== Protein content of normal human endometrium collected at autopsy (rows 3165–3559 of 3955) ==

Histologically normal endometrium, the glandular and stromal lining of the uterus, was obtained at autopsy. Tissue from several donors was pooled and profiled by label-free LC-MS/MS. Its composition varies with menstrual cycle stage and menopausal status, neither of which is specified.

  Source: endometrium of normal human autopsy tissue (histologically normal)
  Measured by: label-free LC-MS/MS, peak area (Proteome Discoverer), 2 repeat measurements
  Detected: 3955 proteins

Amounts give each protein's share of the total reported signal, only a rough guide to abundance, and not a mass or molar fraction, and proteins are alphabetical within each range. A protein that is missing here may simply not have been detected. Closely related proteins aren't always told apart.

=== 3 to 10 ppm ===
AATF (Protein AATF); ABCF3 (ATP-binding cassette sub-family F member 3); ACAD10 (Acyl-CoA dehydrogenase family member 10); ACOT8 (Acyl-coenzyme A thioesterase 8); ACTR10 (Actin-related protein 10); ACYP2 (Acylphosphatase-2); ADAM10 (Disintegrin and metalloproteinase domain-containing protein 10); ADI1 (Acireductone dioxygenase); ADNP (Activity-dependent neuroprotector homeobox protein); AEBP1 (Adipocyte enhancer-binding protein 1); ANKRD44 (Serine/threonine-protein phosphatase 6 regulatory ankyrin repeat subunit B); AP1M1 (AP-1 complex subunit mu-1); AP3M2 (AP-3 complex subunit mu-2); APBA2 (Amyloid-beta A4 precursor protein-binding family A member 2); APOC3 (Apolipoprotein C-III); APOO (MICOS complex subunit MIC26); ARAP1 (Arf-GAP with Rho-GAP domain, ANK repeat and PH domain-containing protein 1).
ARHGAP25 (Rho GTPase-activating protein 25); ARIH2 (E3 ubiquitin-protein ligase ARIH2); ARL1 (ADP-ribosylation factor-like protein 1); ASAP2 (Arf-GAP with SH3 domain, ANK repeat and PH domain-containing protein 2); ATG5 (Autophagy protein 5); ATP6V1G1 (V-type proton ATPase subunit G 1); ATPAF1 (ATP synthase mitochondrial F1 complex assembly factor 1); AUH (Methylglutaconyl-CoA hydratase, mitochondrial); AZU1 (Azurocidin); BAG5 (BAG family molecular chaperone regulator 5); BCAR1 (Breast cancer anti-estrogen resistance protein 1); BCKDK (Branched-chain alpha-ketoacid dehydrogenase kinase); BLMH (Bleomycin hydrolase); BMP2K (BMP-2-inducible protein kinase); BRAT1 (Integrator complex assembly factor BRAT1); BTF3L4 (Transcription factor BTF3 homolog 4); C2 (Complement C2).
C5 (Complement C5); C8A (Complement component C8 alpha chain); CADM1 (Cell adhesion molecule 1); CARMIL1 (F-actin-uncapping protein LRRC16A); CASP1 (Caspase-1); CBL (E3 ubiquitin-protein ligase CBL); CBLB (E3 ubiquitin-protein ligase CBL-B); CBX5 (Chromobox protein homolog 5); CCDC134 (Coiled-coil domain-containing protein 134); CCDC168 (Leucine-rich repeat transmembrane protein CCDC168); CCDC43 (Coiled-coil domain-containing protein 43); CCNY (Cyclin-Y); CD163 (Scavenger receptor cysteine-rich type 1 protein M130); CDA (Cytidine deaminase); CDH11 (Cadherin-11); CDK5RAP3 (CDK5 regulatory subunit-associated protein 3); CDK6 (Cyclin-dependent kinase 6).
CDKL3 (Cyclin-dependent kinase-like 3); CGN (Cingulin); CHD6 (Chromodomain-helicase-DNA-binding protein 6); CIAO1 (Probable cytosolic iron-sulfur protein assembly protein CIAO1); CNNM4 (Metal transporter CNNM4); CNOT10 (CCR4-NOT transcription complex subunit 10); COG8 (Conserved oligomeric Golgi complex subunit 8); COL4A1 (Collagen alpha-1(IV) chain); COMMD3 (COMM domain-containing protein 3); COX7A2L (Cytochrome c oxidase subunit 7A2-like, mitochondrial); CREG1 (Protein CREG1); CRLF3 (Cytokine receptor-like factor 3); CSNK1D (Casein kinase I isoform delta); CSNK1E (Casein kinase I isoform epsilon); CTSL (Procathepsin L); CWF19L1 (CWF19-like protein 1); CYP51A1 (Lanosterol 14-alpha demethylase).
DCAF1 (DDB1- and CUL4-associated factor 1); DCK (Deoxycytidine kinase); DCLK1 (Serine/threonine-protein kinase DCLK1); DCTN3 (Dynactin subunit 3); DDRGK1 (DDRGK domain-containing protein 1); DDX52 (Probable ATP-dependent RNA helicase DDX52); DDX54 (ATP-dependent RNA helicase DDX54); DHODH (Dihydroorotate dehydrogenase (quinone), mitochondrial); DIDO1 (Death-inducer obliterator 1); DIP2A (Disco-interacting protein 2 homolog A); DIP2B (Disco-interacting protein 2 homolog B); DIP2C (Disco-interacting protein 2 homolog C); DMPK (Myotonin-protein kinase); DNAJC1 (DnaJ homolog subfamily C member 1); DNAJC2 (DnaJ homolog subfamily C member 2); DNMT3A (DNA (cytosine-5)-methyltransferase 3A); DNTTIP2 (Deoxynucleotidyltransferase terminal-interacting protein 2).
DOCK6 (Dedicator of cytokinesis protein 6); DOP1B (Protein DOP1B); DPF2 (Zinc finger protein ubi-d4); DTNB (Dystrobrevin beta); DUOX1 (Dual oxidase 1); DUSP3 (Dual specificity protein phosphatase 3); ECM1 (Extracellular matrix protein 1); EHD4 (EH domain-containing protein 4); EIF2D (Eukaryotic translation initiation factor 2D); EIF4H (Eukaryotic translation initiation factor 4H); ELOVL1 (Very long chain fatty acid elongase 1); ELP2 (Elongator complex protein 2); ENAH (Protein enabled homolog); EPHX4 (Epoxide hydrolase 4); EPN1 (Epsin-1); EPN2 (Epsin-2); EPS15 (Epidermal growth factor receptor substrate 15).
EXOC3 (Exocyst complex component 3); EXOC5 (Exocyst complex component 5); EXOSC7 (Exosome complex component RRP42); EXOSC9 (Exosome complex component RRP45); FAM114A2 (Protein FAM114A2); FAM3C (Protein FAM3C); FBXO7 (F-box only protein 7); FERMT1 (Fermitin family homolog 1); FIP1L1 (Pre-mRNA 3'-end-processing factor FIP1); FKBP7 (Peptidyl-prolyl cis-trans isomerase FKBP7); FKBP8 (Peptidyl-prolyl cis-trans isomerase FKBP8); FMNL1 (Formin-like protein 1); FPGT (Fucose-1-phosphate guanylyltransferase); FXN (Frataxin, mitochondrial); FXR2 (RNA-binding protein FXR2); GAK (Cyclin-G-associated kinase); GALNT3 (Polypeptide N-acetylgalactosaminyltransferase 3).
GBA3 (Cytosolic beta-glucosidase); GGCX (Vitamin K-dependent gamma-carboxylase); GJA8 (Gap junction alpha-8 protein); GLIPR2 (Golgi-associated plant pathogenesis-related protein 1); GLMN (Glomulin); GLRX3 (Glutaredoxin-3); GOLGA4 (Golgin subfamily A member 4); GOLPH3 (Golgi phosphoprotein 3); GOLT1B (Vesicle transport protein GOT1B); GPR89A (Golgi pH regulator A); GTPBP3 (5-taurinomethyluridine-[tRNA] synthase subunit GTPB3, mitochondrial); GTPBP4 (GTP-binding protein 4); GUF1 (Translation factor GUF1, mitochondrial); GUSB (Beta-glucuronidase); HAGH (Hydroxyacylglutathione hydrolase, mitochondrial); HEATR1 (HEAT repeat-containing protein 1); HEATR5A (HEAT repeat-containing protein 5A).
HECTD3 (E3 ubiquitin-protein ligase HECTD3); HLA-DQA1 (HLA class II histocompatibility antigen, DQ alpha 1 chain); HMGN1 (Non-histone chromosomal protein HMG-14); HOMER3 (Homer protein homolog 3); HOOK3 (Protein Hook homolog 3); HPCAL4 (Hippocalcin-like protein 4); HPF1 (Histone PARylation factor 1); HTRA2 (Serine protease HTRA2, mitochondrial); IFI35 (Interferon-induced 35 kDa protein); IGF2R (Cation-independent mannose-6-phosphate receptor); IGHV3-30 (Immunoglobulin heavy variable 3-30); IGKV1-17 (Immunoglobulin kappa variable 1-17); IKBIP (Inhibitor of nuclear factor kappa-B kinase-interacting protein); IKBKB (Inhibitor of nuclear factor kappa-B kinase subunit beta); IL4I1 (L-amino-acid oxidase); IL6ST (Interleukin-6 receptor subunit beta); INTS1 (Integrator complex subunit 1).
INTS14 (Integrator complex subunit 14); INTS4 (Integrator complex subunit 4); INTS5 (Integrator complex subunit 5); IRGQ (Immunity-related GTPase family Q protein); IST1 (IST1 homolog); ITGAM (Integrin alpha-M); ITIH5 (Inter-alpha-trypsin inhibitor heavy chain H5); ITPK1 (Inositol-tetrakisphosphate 1-kinase); KCNAB2 (Voltage-gated potassium channel subunit beta-2); KCTD1 (BTB/POZ domain-containing protein KCTD1); KDELR1 (ER lumen protein-retaining receptor 1); KIDINS220 (Kinase D-interacting substrate of 220 kDa); LAMA4 (Laminin subunit alpha-4); LAMB3 (Laminin subunit beta-3); LAMTOR2 (Ragulator complex protein LAMTOR2); LARS2 (Leucine--tRNA ligase, mitochondrial); LDAH (Lipid droplet-associated hydrolase).
LIPA (Lysosomal acid lipase/cholesteryl ester hydrolase); LNPK (Endoplasmic reticulum junction formation protein lunapark); LRRC40 (Leucine-rich repeat-containing protein 40); LYAR (Cell growth-regulating nucleolar protein); MAD1L1 (Mitotic spindle assembly checkpoint protein MAD1); MAGED2 (Melanoma-associated antigen D2); MAN2B1 (Lysosomal alpha-mannosidase); MAOB (Amine oxidase [flavin-containing] B); MAP3K20 (Mitogen-activated protein kinase kinase kinase 20); MAP7D1 (MAP7 domain-containing protein 1); MARK2 (Serine/threonine-protein kinase MARK2); MAU2 (MAU2 chromatid cohesion factor homolog); MAVS (Mitochondrial antiviral-signaling protein); MCMBP (Mini-chromosome maintenance complex-binding protein); ME3 (NADP-dependent malic enzyme, mitochondrial); MEMO1 (Protein MEMO1); MEST (Mesoderm-specific transcript homolog protein).
MOB4 (MOB-like protein phocein); MRPL11 (Large ribosomal subunit protein uL11m); MRPL15 (Large ribosomal subunit protein uL15m); MRPL20 (Large ribosomal subunit protein bL20m); MRPL23 (Large ribosomal subunit protein uL23m); MRPS33 (Small ribosomal subunit protein mS33); MRPS34 (Small ribosomal subunit protein mS34); MSRB2 (Methionine-R-sulfoxide reductase B2, mitochondrial); MTIF2 (Translation initiation factor IF-2, mitochondrial); MTR (Methionine synthase); MYD88 (Myeloid differentiation primary response protein MyD88); MYO1E (Unconventional myosin-Ie); MYO5B (Unconventional myosin-Vb); NAA25 (N-alpha-acetyltransferase 25, NatB auxiliary subunit); NAPG (Gamma-soluble NSF attachment protein); NCAPG (Condensin complex subunit 3); NCDN (Neurochondrin).
NCF1 (Neutrophil cytosol factor 1); NCKIPSD (NCK-interacting protein with SH3 domain); NDUFA12 (NADH dehydrogenase [ubiquinone] 1 alpha subcomplex subunit 12); NDUFS6 (NADH dehydrogenase [ubiquinone] iron-sulfur protein 6, mitochondrial); NLRP1 (NACHT, LRR and PYD domains-containing protein 1); NLRP12 (NACHT, LRR and PYD domains-containing protein 12); NLRP13 (NACHT, LRR and PYD domains-containing protein 13); NNMT (Nicotinamide N-methyltransferase); NOC3L (Nucleolar complex protein 3 homolog); NOL11 (Nucleolar protein 11); NOLC1 (Nucleolar and coiled-body phosphoprotein 1); NOSIP (Nitric oxide synthase-interacting protein); NT5C3A (Cytosolic 5'-nucleotidase 3A); NUDT16 (U8 snoRNA-decapping enzyme); NUDT16L1 (Tudor-interacting repair regulator protein); NUDT9 (ADP-ribose pyrophosphatase, mitochondrial); NUP214 (Nuclear pore complex protein Nup214).
NUP85 (Nuclear pore complex protein Nup85); NXF1 (Nuclear RNA export factor 1); ODR4 (Protein odr-4 homolog); ORC4 (Origin recognition complex subunit 4); OSBPL11 (Oxysterol-binding protein-related protein 11); OTUD6B (Deubiquitinase OTUD6B); PALS1 (Protein PALS1); PARP4 (Protein mono-ADP-ribosyltransferase PARP4); PCBP4 (Poly(rC)-binding protein 4); PCOLCE (Procollagen C-endopeptidase enhancer 1); PDCL3 (Phosducin-like protein 3); PDK3 ([Pyruvate dehydrogenase (acetyl-transferring)] kinase isozyme 3, mitochondrial); PEG10 (Retrotransposon-derived protein PEG10); PEX19 (Peroxisomal biogenesis factor 19); PFKFB2 (6-phosphofructo-2-kinase/fructose-2,6-bisphosphatase 2); PFKFB3 (6-phosphofructo-2-kinase/fructose-2,6-bisphosphatase 3); PFKFB4 (6-phosphofructo-2-kinase/fructose-2,6-bisphosphatase 4).
PHAX (Phosphorylated adapter RNA export protein); PHKB (Phosphorylase b kinase regulatory subunit beta); PI4KA (Phosphatidylinositol 4-kinase alpha); PLCB4 (1-phosphatidylinositol 4,5-bisphosphate phosphodiesterase beta-4); PLCD1 (1-phosphatidylinositol 4,5-bisphosphate phosphodiesterase delta-1); PLIN2 (Perilipin-2); PLRG1 (Pleiotropic regulator 1); PMM2 (Phosphomannomutase 2); POFUT2 (GDP-fucose protein O-fucosyltransferase 2); POLR2G (DNA-directed RNA polymerase II subunit RPB7); PPFIBP1 (Liprin-beta-1); PPIP5K2 (Inositol hexakisphosphate and diphosphoinositol-pentakisphosphate kinase 2); PPP2R5B (Serine/threonine-protein phosphatase 2A 56 kDa regulatory subunit beta isoform); PPP2R5E (Serine/threonine-protein phosphatase 2A 56 kDa regulatory subunit epsilon isoform); PPP4R1 (Serine/threonine-protein phosphatase 4 regulatory subunit 1); PRCP (Lysosomal Pro-X carboxypeptidase); PREPL (Prolyl endopeptidase-like).
PRKAA2 (5'-AMP-activated protein kinase catalytic subunit alpha-2); PRKAG1 (5'-AMP-activated protein kinase subunit gamma-1); PRKAG2 (5'-AMP-activated protein kinase subunit gamma-2); PRPF39 (Pre-mRNA-processing factor 39); PTPMT1 (Phosphatidylglycerophosphatase and protein-tyrosine phosphatase 1); PTPN12 (Tyrosine-protein phosphatase non-receptor type 12); PTPRCAP (Protein tyrosine phosphatase receptor type C-associated protein); PTPRK (Receptor-type tyrosine-protein phosphatase kappa); PUM1 (Pumilio homolog 1); QNG1 (Queuosine 5'-phosphate N-glycosylase/hydrolase); QRICH1 (Transcriptional regulator QRICH1); RAB3GAP1 (Rab3 GTPase-activating protein catalytic subunit); RAB3IP (Rab-3A-interacting protein); RAI14 (Ankycorbin); RALA (Ras-related protein Ral-A); RALB (Ras-related protein Ral-B); RANBP9 (Ran-binding protein 9).
RAP2A (Ras-related protein Rap-2a); RAP2B (Ras-related protein Rap-2b); RARS2 (Probable arginine--tRNA ligase, mitochondrial); RASA1 (Ras GTPase-activating protein 1); RASAL1 (RasGAP-activating-like protein 1); RBM14 (RNA-binding protein 14); RBM26 (RNA-binding protein 26); RCC1L (RCC1-like G exchanging factor-like protein); RCL1 (RNA 3'-terminal phosphate cyclase-like protein); RETREG2 (Reticulophagy regulator 2); RFC2 (Replication factor C subunit 2); RFC3 (Replication factor C subunit 3); RHOT2 (Mitochondrial Rho GTPase 2); RNF20 (E3 ubiquitin-protein ligase BRE1A); RNF25 (E3 ubiquitin-protein ligase RNF25); RNF31 (E3 ubiquitin-protein ligase RNF31); RNF40 (E3 ubiquitin-protein ligase BRE1B).
RPP30 (Ribonuclease P protein subunit p30); RPS6KA5 (Ribosomal protein S6 kinase alpha-5); RPTOR (Regulatory-associated protein of mTOR); RRAGA (Ras-related GTP-binding protein A); RRP1 (Ribosomal RNA processing protein 1 homolog A); RRP12 (RRP12-like protein); RSRC1 (Serine/Arginine-related protein 53); RTF1 (RNA polymerase-associated protein RTF1 homolog); RTF2 (Replication termination factor 2); SAP18 (Histone deacetylase complex subunit SAP18); SCOC (Short coiled-coil protein); SCYL2 (SCY1-like protein 2); SDC4 (Syndecan-4); SEC24A (Protein transport protein Sec24A); SERPINB9 (Serpin B9); SETD3 (Actin-histidine N-methyltransferase); SGCB (Beta-sarcoglycan).
SGCD (Delta-sarcoglycan); SH3BP1 (SH3 domain-binding protein 1); SH3PXD2A (SH3 and PX domain-containing protein 2A); SIL1 (Nucleotide exchange factor SIL1); SKIC2 (Superkiller complex protein 2); SKIC8 (Superkiller complex protein 8); SLC12A2 (Solute carrier family 12 member 2); SLC25A10 (Mitochondrial dicarboxylate carrier); SLC27A3 (Long-chain fatty acid transport protein 3); SLC4A2 (Anion exchange protein 2); SMAD5 (Mothers against decapentaplegic homolog 5); SMARCD2 (SWI/SNF-related matrix-associated actin-dependent regulator of chromatin subfamily D member 2); SMIM20 (Small integral membrane protein 20); SMYD5 (Protein-lysine N-trimethyltransferase SMYD5); SNAP29 (Synaptosomal-associated protein 29); SNRPE (Small nuclear ribonucleoprotein E); SNW1 (SNW domain-containing protein 1).
SORBS3 (Vinexin); SPG11 (Spatacsin); SPP1 (Osteopontin); SRPRA (Signal recognition particle receptor subunit alpha); STAB1 (Stabilin-1); STAG1 (Cohesin subunit SA-1); STARD10 (START domain-containing protein 10); STAT2 (Signal transducer and activator of transcription 2); STAT5B (Signal transducer and activator of transcription 5B); STK38L (Serine/threonine-protein kinase 38-like); STK39 (STE20/SPS1-related proline-alanine-rich protein kinase); STOM (Stomatin); STON2 (Stonin-2); STRN4 (Striatin-4); STT3B (Dolichyl-diphosphooligosaccharide--protein glycosyltransferase subunit STT3B); SUGP2 (SURP and G-patch domain-containing protein 2); SUN2 (SUN domain-containing protein 2).
SUPT6H (Transcription elongation factor SPT6); TASOR (Protein TASOR); TBC1D9B (TBC1 domain family member 9B); TBCD (Tubulin-specific chaperone D); TCF7 (Transcription factor 7); TEP1 (Telomerase protein component 1); TEX264 (Testis-expressed protein 264); THEM6 (Protein THEM6); TIMM50 (Mitochondrial import inner membrane translocase subunit TIM50); TIMMDC1 (Complex I assembly factor TIMMDC1, mitochondrial); TIMP1 (Metalloproteinase inhibitor 1); TMED1 (Transmembrane emp24 domain-containing protein 1); TMEM65 (Transmembrane protein 65); TNS3 (Tensin-3); TOLLIP (Toll-interacting protein); TP53 (Cellular tumor antigen p53); TRADD (Tumor necrosis factor receptor type 1-associated DEATH domain protein).
TRAPPC10 (Trafficking protein particle complex subunit 10); TRIM26 (Tripartite motif-containing protein 26); TRIOBP (TRIO and F-actin-binding protein); TRMT2A (tRNA (uracil-5-)-methyltransferase homolog A); TRMT61A (tRNA (adenine(58)-N(1))-methyltransferase catalytic subunit TRMT61A); TSC2 (Tuberin); TSR1 (Pre-rRNA-processing protein TSR1 homolog); TUBG1 (Tubulin gamma-1 chain); UBE3A (Ubiquitin-protein ligase E3A); UBE3C (Ubiquitin-protein ligase E3C); UBR3 (E3 ubiquitin-protein ligase UBR3); UBR5 (E3 ubiquitin-protein ligase UBR5); UNC45A (Protein unc-45 homolog A); USP11 (Ubiquitin carboxyl-terminal hydrolase 11); USP48 (Ubiquitin carboxyl-terminal hydrolase 48); UTP25 (U3 small nucleolar RNA-associated protein 25 homolog); UTP4 (U3 small nucleolar RNA-associated protein 4 homolog).
VPS26B (Vacuolar protein sorting-associated protein 26B); VPS4A (Vacuolar protein sorting-associated protein 4A); WAC (WW domain-containing adapter protein with coiled-coil); WASHC4 (WASH complex subunit 4); WDR3 (WD repeat-containing protein 3); WDR37 (WD repeat-containing protein 37); WDR44 (WD repeat-containing protein 44); WRNIP1 (ATPase WRNIP1); XPO4 (Exportin-4); YAP1 (Transcriptional coactivator YAP1); YME1L1 (ATP-dependent zinc metalloprotease YME1L1); YTHDF2 (YTH domain-containing family protein 2); ZC3HAV1L (Zinc finger CCCH-type antiviral protein 1-like); ZC3HC1 (Zinc finger C3HC-type protein 1); ZER1 (Protein zer-1 homolog); ZFPL1 (Zinc finger protein-like 1); ZFYVE21 (Zinc finger FYVE domain-containing protein 21).
ZNF185 (Zinc finger protein 185); ZNF503 (Zinc finger protein 503); ZNF638 (Zinc finger protein 638); ZNRD2 (Protein ZNRD2).